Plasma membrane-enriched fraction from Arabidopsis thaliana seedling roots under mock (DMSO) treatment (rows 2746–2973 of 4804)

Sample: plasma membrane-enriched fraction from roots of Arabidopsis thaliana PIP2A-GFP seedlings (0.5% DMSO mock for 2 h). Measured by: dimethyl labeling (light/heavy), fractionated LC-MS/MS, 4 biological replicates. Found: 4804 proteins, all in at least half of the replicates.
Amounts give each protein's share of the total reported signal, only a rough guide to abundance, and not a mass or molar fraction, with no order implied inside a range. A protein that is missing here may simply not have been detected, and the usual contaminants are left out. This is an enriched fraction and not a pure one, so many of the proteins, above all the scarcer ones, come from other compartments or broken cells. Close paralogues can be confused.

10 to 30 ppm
Di-glucose binding protein with Leucine-rich repeat domain (AT1G25570.1); Ribosomal RNA processing Brix domain protein (At1g63780) [AT1G63780]; unknown protein (At1g71780) [AT1G71780]; Probable receptor-like protein kinase At1g80640 (At1g80640) [Q0V7T5]; G-type lectin S-receptor-like serine/threonine-protein kinase At2g19130 (At2g19130) [O64477]; Leucine-rich repeat protein kinase family protein (At2g27060) [AT2G27060]; GPI transamidase component PIG-S-related (AT3G07180); Tubulin binding cofactor C domain-containing protein (AT3G57890).
Arabidopsis thaliana protein of unknown function (DUF821) (At3g61270) [AT3G61270]; AT4G17100.1; ARM repeat superfamily protein (At4g27640) [AT4G27640]; HSP20-like chaperones superfamily protein (At5g20970) [AT5G20970]; Exostosin family protein (At5g25820) [AT5G25820]; Protein C2-DOMAIN ABA-RELATED 10 (CAR10) [Q9ZVF1]; Protein CHROMATIN REMODELING 4 (CHR4) [F4KBP5]; Cardiolipin synthase (CMP-forming) (CLS) [Q93YW7].
Probable calcium-binding protein CML20 (CML20) [O82659]; COBRA-like protein 8 (COBL8) [Q9LIB6]; Mannose-1-phosphate guanylyltransferase 1 (CYT1/At3g55590) [O22287]; Phytochrome-associated serine/threonine-protein phosphatase 3 (FYPP3/FYPP1) [Q9LHE7]; Small ribosomal subunit protein mS75 (GCD1) [Q9LVA9]; Glutamine synthetase cytosolic isozyme 1-3 (GLN1-3) [Q9LVI8]; Extradiol ring-cleavage dioxygenase (LIGB) [Q949R4]; Protein MOR1 (MOR1) [Q94FN2].
Probable prolyl 4-hydroxylase 9 (P4H9) [Q8VZJ7]; Peroxidase 34 (PER34) [Q9SMU8]; Probable purine permease 18 (PUP18) [Q9C508]; Eukaryotic translation initiation factor 3 subunit D (TIF3D1) [P56820]; Ubiquitin carboxyl-terminal hydrolase 6 (UBP6) [Q949Y0]; Protein WEAK CHLOROPLAST MOVEMENT UNDER BLUE LIGHT 1 (WEB1) [O48724]; WPP domain-interacting protein 1 (WIP1) [Q8GXA4]; Xyloglucan endotransglucosylase/hydrolase protein 19 (XTH19) [Q9M0D1].
Ycf3-interacting protein 1, chloroplastic (Y3IP1) [Q9LU01].

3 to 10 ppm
Amino acid permease 5 (AAP5) [Q8GUM3]; ABC transporter B family member 9 (ABCB9) [Q9M0M2]; ABC transporter G family member 1 (ABCG1) [O80946]; ABC transporter G family member 11 (ABCG11) [Q8RXN0]; ATP-citrate synthase alpha chain protein 3 (ACLA-3) [O80526]; Actin-depolymerizing factor 10 (ADF10) [Q9LQ81]; Pumilio homolog 1 (APUM1) [Q9ZW07]; Pumilio homolog 24 (APUM24) [Q9LRZ3]; AT-rich interactive domain-containing protein 4 (ARID4) [Q6NQ79]; Protein of unknown function (DUF1336) (At1g10410) [AT1G10410]; RNA cytidine acetyltransferase 1 (At1g10490) [Q9XIK4]; Inosine-5'-monophosphate dehydrogenase 2 (At1g16350) [Q9SA34]; unknown protein (AT1G22750); unknown protein (At1g28540) [AT1G28540]; TRICHOME BIREFRINGENCE-LIKE 38 (AT1G29050.1); Regulator of Vps4 activity in the MVB pathway protein (AT1G34220.2); Probable protein phosphatase 2C 10 (At1g34750) [Q9S9Z7]; unknown protein (AT1G52320); UDP-Glycosyltransferase superfamily protein (At1g52420) [AT1G52420]; Protein kinase superfamily protein (AT1G53165.2); hydroxyproline-rich glycoprotein family protein (At1g53645) [AT1G53645]; Pyridoxal-5-phosphate-dependent enzyme family protein (AT1G55880); unknown protein (At1g56423) [AT1G56423]; Ribosomal protein S5 family protein (At1g64880) [AT1G64880]; Pectin lyase-like superfamily protein (At1g65570) [AT1G65570]; S-adenosyl-L-methionine-dependent methyltransferases superfamily protein (At1g66680) [AT1G66680].
zinc knuckle (CCHC-type) family protein (AT1G75560); Probable methyltransferase PMT10 (At1g77260) [Q94KE1]; 1-aminocyclopropane-1-carboxylate oxidase 5 (At1g77330) [Q0WPW4]; Probable protein phosphatase 2C 17 (At1g78200) [Q8L7I4]; EP1-like glycoprotein 2 (At1g78830) [Q9ZVA2]; unknown protein (AT2G01640); NADH dehydrogenase [ubiquinone] 1 beta subcomplex subunit 3-A (At2g02510/At1g14450) [O64725]; Carbohydrate-binding X8 domain superfamily protein (At2g03505) [AT2G03505]; Adenine nucleotide alpha hydrolases-like superfamily protein (AT2G03720.1); Arabidopsis phospholipase-like protein (PEARLI 4) family (AT2G16900); unknown protein (At2g25270) [AT2G25270]; Protein MEMO1 (At2g25280) [AT2G25280]; binding (AT2G25570); Integral membrane Yip1 family protein (AT2G39805); cytochrome P450, family 704, subfamily A, polypeptide 2 (AT2G44890); unknown protein (At3g03560) [AT3G03560]; RPM1-interacting protein 4 (RIN4) family protein (At3g07195) [AT3G07195]; Glycerol-3-phosphate dehydrogenase [NAD(+)] At3g07690, cytosolic (At3g07690) [Q9S785]; ARM repeat superfamily protein (At3g08943) [AT3G08943]; Ribosomal protein S24/S35, mitochondrial (AT3G18240); Integral membrane HPP family protein (At3g47980) [AT3G47980]; Major facilitator superfamily protein (At3g49310) [AT3G49310]; Glycosyl hydrolase superfamily protein (At4g01040) [AT4G01040]; unknown protein (AT4G04190); Single-stranded DNA-binding protein, mitochondrial (At4g11060) [Q84J78]; E3 ubiquitin-protein ligase At4g11680 (At4g11680) [Q93Z92].
Methionine--tRNA ligase, cytoplasmic (At4g13780) [Q9SVN5]; RNA binding (At4g15770) [AT4G15770]; Heavy metal transport/detoxification superfamily protein (AT4G16380); Protein STICHEL-like 3 (At4g18820) [F4JRP0]; WAT1-related protein At4g19185 (At4g19185) [Q8W4R9]; Alkaline-phosphatase-like family protein (At4g29690) [AT4G29690]; GDSL esterase/lipase At4g30140 (At4g30140) [Q9SZW7]; unknown protein (AT4G33380); alpha 1,4-glycosyltransferase family protein (AT5G01250.1); embryo defective 2735 (At5g06240) [AT5G06240]; unknown protein (AT5G08440); Aldolase-type TIM barrel family protein (AT5G13420.1); unknown protein (At5g23490) [AT5G23490]; RING/U-box superfamily protein (AT5G41350.1); Ypt/Rab-GAP domain of gyp1p superfamily protein (At5g41940) [AT5G41940]; Putative ion channel POLLUX-like 2 (At5g43745) [Q940Y9]; Small ribosomal subunit protein mS33 (At5g44710) [AT5G44710]; Guanylate-binding family protein (At5g46070) [AT5G46070]; zinc knuckle (CCHC-type) family protein (At5g49930) [AT5G49930]; exocyst subunit exo70 family protein F1 (At5g50380) [AT5G50380]; Leucine-rich repeat transmembrane protein kinase family protein (AT5G51350.1); P-loop containing nucleoside triphosphate hydrolases superfamily protein (At5g53540) [AT5G53540]; RNA-binding (RRM/RBD/RNP motifs) family protein (AT5G55550); WEB family protein At5g55860 (At5g55860) [Q9LVQ4]; CAP (Cysteine-rich secretory proteins, Antigen 5, and Pathogenesis-related 1 protein) superfamily protein (At5g57625) [AT5G57625]; Probable receptor-like protein kinase At5g59700 (At5g59700) [Q9FN92].
Leucine-rich repeat protein kinase family protein (AT5G62710.1); Octicosapeptide/Phox/Bem1p family protein (At5g64430) [AT5G64430]; AT5g66420/K1F13_7 (At5g66420) [AT5G66420]; Probable beta-1,3-galactosyltransferase 12 (B3GALT12) [Q66GS2]; Beta-glucosidase 44 (BGLU44/BGLU43) [Q9LV33]; ATP-dependent helicase BRM (BRM) [Q6EVK6]; Serine/threonine-protein phosphatase BSL1 (BSL1) [Q8L7U5]; Calmodulin-binding transcription activator 5 (CAMTA5) [O23463]; Vacuolar fusion protein CCZ1 homolog A (CCZ1A) [F4I2S4]; Endoglucanase 8 (CEL1) [Q9CAC1]; Alkaline/neutral invertase CINV1 (CINV1) [Q9LQF2]; COP1-interactive protein 1 (CIP1) [F4JZY1]; CBL-interacting serine/threonine-protein kinase 26 (CIPK26) [Q84VQ3]; Casein kinase II subunit alpha-4, chloroplastic (CKA4) [O64816]; Putative chloride channel-like protein CLC-g (CLC-G) [P60300]; Probable calcium-binding protein CML14 (CML14) [Q8VZ50]; Calcium-binding protein CML19 (CML19) [O23184]; Probable calcium-binding protein CML35 (CML35) [P30188]; Putative cyclic nucleotide-gated ion channel 9 (CNGC9) [Q9M0A4]; Protein CHAPERONE-LIKE PROTEIN OF POR1, chloroplastic (CPP1) [Q9FN50]; Cysteine-rich receptor-like protein kinase 3 (CRK3) [Q9CAL2]; Calreticulin-2 (CRT2) [Q38858]; Probable xyloglucan glycosyltransferase 6 (CSLC6) [Q9SRT3]; Transmembrane emp24 domain-containing protein p24delta4 (CYB) [Q9FVU0]; Cytochrome P450 705A5 (CYP705A5) [Q9FI39]; Cytochrome P450 86A1 (CYP86A1) [P48422].
Derlin-1 (DER1) [Q8VZU9]; Urea-proton symporter DUR3 (DUR3) [F4KD71]; Protein ENHANCED DISEASE RESISTANCE 2 (EDR2/EDR2L) [F4JSE7]; Eukaryotic translation initiation factor isoform 4E (EIF(ISO)4E) [O04663]; Sugar transporter ESL1 (ESL1) [Q94KE0]; Exocyst complex component EXO70B1 (EXO70B1) [Q9FGH9]; Omega-6 fatty acid desaturase, chloroplastic (FAD6) [P46312]; Peptidyl-prolyl cis-trans isomerase FKBP62 (FKBP62) [Q38931]; FT-interacting protein 4 (FTIP4) [Q9C8H3]; AP-1 complex subunit gamma-1 (GAMMA-ADR) [Q84K16]; Glycerophosphodiester phosphodiesterase GDPDL1 (GDPDL1) [Q7Y208]; Alpha-1,6-mannosyl-glycoprotein 2-beta-N-acetylglucosaminyltransferase (GNT2) [Q9FT88]; Glutathione S-transferase U5 (GSTU5) [P46421]; Putative UDP-glucuronate:xylan alpha-glucuronosyltransferase 5 (GUX5) [F4HZC3]; Zinc finger BED domain-containing protein DAYSLEEPER (HAT) [Q9M2N5]; Protein HLB1 (HLB1) [Q9FHY8]; 3-hydroxy-3-methylglutaryl-coenzyme A reductase 1 (HMG1) [P14891]; Hsp70-Hsp90 organizing protein 2 (HOP2) [Q5XEP2]; Hydroxyproline O-galactosyltransferase HPGT2 (HPGT2) [Q94A05]; Heat shock 70 kDa protein 16 (HSP70-16) [Q9SAB1]; IAA-alanine resistance protein 1 (IAR1) [Q9M647]; Aspartate--tRNA ligase 2, cytoplasmic (IBI1) [Q9M084]; Mitochondrial ATP-independent inner membrane protease subunit 2 (IMP1B) [Q84VZ6]; Inositol transporter 1 (INT1) [Q8VZR6]; Protein IQ-DOMAIN 2 (IQD2) [Q93ZH7]; 3-oxoacyl-[acyl-carrier-protein] synthase I, chloroplastic (KAS1) [P52410].
Kinesin-like protein KIN-13A (KIN13A) [Q940B8]; Kinesin-like protein KIN-14A (KIN14A) [Q9LX99]; Kinesin-like protein KIN-14E (KIN14E) [Q9FHN8]; Syntaxin-related protein KNOLLE (KN) [Q42374]; La protein 1 (LA1) [Q93ZV7]; Long chain acyl-CoA synthetase 8 (LACS8) [Q9SJD4]; La-related protein 6B (LARP6B) [O80567]; Auxin transporter-like protein 1 (LAX1) [Q9LFB2]; Long chain base biosynthesis protein 1 (LCB1) [Q94IB8]; Lysophospholipid acyltransferase 2 (LPCAT2) [Q9CAN8]; Monodehydroascorbate reductase 3 (MDAR3) [Q9SR59]; MLO-like protein 1 (MLO1) [O49621]; Mechanosensitive ion channel protein 1, mitochondrial (MSL1) [Q8VZL4]; Metal tolerance protein 11 (MTP11) [O80632]; UDP-arabinose 4-epimerase 1 (MUR4) [Q9SA77]; Internal alternative NAD(P)H-ubiquinone oxidoreductase A2, mitochondrial (NDA2) [O80874]; Nicotinamide adenine dinucleotide transporter 1, chloroplastic (NDT1) [O22261]; NF-X1-type zinc finger protein NFXL1 (NFXL1) [Q9SY59]; Aquaporin NIP2-1 (NIP2-1) [Q8W037]; DNA-directed RNA polymerase I subunit 1 (NRPA1) [Q9SVY0]; Nuclear transport factor 2B (NTF2B) [Q9C7F5]; Nuclear pore complex protein NUP214 (NUP214) [F4I1T7]; Polyadenylate-binding protein 2 (PABN2) [Q9FJN9]; Protein S-acyltransferase 10 (PAT10) [Q7XA86]; Probable protein S-acyltransferase 16 (PAT16) [Q93VV0]; Proteasome subunit beta type-7-A (PBB1/PBB2) [O23710].
Proteasome subunit beta type-5-A (PBE1/PBE2) [O23717]; Protein disulfide isomerase-like 1-3 (PDIL1-3) [Q8VX13]; Protein disulfide-isomerase 5-3 (PDIL5-3) [Q9LJU2]; Plastid division protein PDV2 (PDV2) [Q9XII1]; Peroxidase 3 (PER3) [O23044]; Protein PEROXIN-4 (PEX4) [Q8LGF7]; ATP-dependent 6-phosphofructokinase 7 (PFK7/PFK3) [Q9C5J7]; Phospholipase D gamma 1 (PLDGAMMA1) [Q9T053]; Malate dehydrogenase 1, peroxisomal (PMDH1) [O82399]; Potassium transporter 4 (POT4) [Q9LD18]; U4/U6 small nuclear ribonucleoprotein Prp31 homolog (PRP31) [Q8RXN6]; Photosystem I reaction center subunit N, chloroplastic (PSAN) [P49107]; Large ribosomal subunit protein cL37 (PSRP5) [Q9LER7]; U-box domain-containing protein 4 (PUB4) [O22193]; Dihydroorotase, mitochondrial (PYR4) [O04904]; Ras-related protein RABA4c (RABA4C) [Q9FE79]; Polyadenylate-binding protein RBP45C (RBP45C) [Q93W34]; Polyadenylate-binding protein RBP47A (RBP47A) [F4I3B3]; Large ribosomal subunit protein uL15c (RPL15) [P25873]; Large ribosomal subunit protein eL30y (RPL30B) [Q8VZ19]; 26S proteasome non-ATPase regulatory subunit 13 homolog A (RPN9A) [Q8RWF0]; Reticulon-like protein B8 (RTNLB8) [Q9SS37]; Protein root UVB sensitive 1, chloroplastic (RUS1) [Q7X6P3]; Importin beta-like SAD2 (SAD2) [F4IRR2]; Subtilisin-like protease SBT1.4 (SBT1.4) [Q9LVJ1]; SH3 domain-containing protein 2 (SH3P2) [Q8VWF1].
Sucrose nonfermenting 4-like protein (SNF4) [Q944A6]; Signal peptide peptidase-like 1 (SPPL1) [Q93Z32]; Serine/threonine-protein kinase SRK2B (SRK2B/SRK2A) [Q9C958]; Probable glycosyltransferase STELLO2 (STL2) [Q9SCN0]; Probable sulfate transporter 4.2 (SULTR4;2) [Q8GYH8]; Eukaryotic initiation factor 4A-3 (TIF4A-3) [Q9CAI7]; Mitochondrial import inner membrane translocase subunit TIM22-1 (TIM22-1/TIM22-4) [A2RVP7]; Mitochondrial import receptor subunit TOM7-2 (TOM7-2) [Q3ECI7]; UBP1-associated protein 2A (UBA2A) [Q9LES2]; UDP-glucose 4-epimerase 4 (UGE4) [Q9C7W7]; Vacuolar sorting protein 18 (VPS18) [F4IDS7]; Xyloglucan 6-xylosyltransferase 4 (XXT4/XXT3) [Q9M9U0]; Probable metal-nicotianamine transporter YSL8 (YSL8) [Q6R3K4].